# Alpha-2-macroglobulin (A2M) in Macaca mulatta [H9EXK4]

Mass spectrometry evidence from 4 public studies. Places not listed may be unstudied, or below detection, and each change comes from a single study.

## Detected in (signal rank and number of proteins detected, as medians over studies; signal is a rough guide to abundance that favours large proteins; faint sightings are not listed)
* cerebrospinal fluid  no. 13 of 750 (1 study)
* femoral vein  no. 100 of 3300 (1 study)
* aqueous humor  no. 36 of 170 (1 study)
* lung  no. 280 of 6200 (1 study)
* femoral artery  no. 230 of 3500 (1 study)
* carotid artery  no. 260 of 4500 (1 study)
* aortic arch  no. 330 of 4800 (1 study)
* cecum  no. 420 of 6500 (1 study)
* adrenal gland  no. 500 of 7100 (1 study)
* thymus  no. 540 of 6800 (1 study)
* pituitary gland  no. 580 of 7200 (1 study)
* thyroid gland  no. 490 of 5000 (1 study)
* ileocecum  no. 500 of 5300 (1 study)
* uterus  no. 490 of 4800 (1 study)
* facial skin  no. 440 of 3400 (1 study)
* liver  no. 540 of 4900 (1 study)
* fallopian tube  no. 660 of 6400 (1 study)
* kidney  no. 680 of 5900 (1 study)
* ovary  no. 600 of 4400 (1 study)
* duodenum  no. 800 of 5900 (1 study)
* heart  no. 600 of 3300 (1 study)
* frontal pole  no. 1200 of 6000 (1 study)
* hypothalamus  no. 1300 of 6100 (1 study)
* pancreas  no. 1500 of 5300 (1 study)
* skeletal muscle  no. 1100 of 2000 (1 study)

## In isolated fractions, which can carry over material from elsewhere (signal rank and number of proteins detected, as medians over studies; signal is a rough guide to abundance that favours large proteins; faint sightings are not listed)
* blood plasma, depleted of abundant proteins  no. 38 of 300 (1 study)